# G3N816 (2-phospho-D-glycerate hydro-lyase) in Gasterosteus aculeatus

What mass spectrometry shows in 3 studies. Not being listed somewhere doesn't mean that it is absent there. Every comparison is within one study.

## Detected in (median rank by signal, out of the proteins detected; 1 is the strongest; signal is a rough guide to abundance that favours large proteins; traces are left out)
- gill [rank 37 of 1200 (1 study)]
- liver [rank 110 of 710 (1 study)]
- body cavity fluid [rank 84 of 150 (1 study)]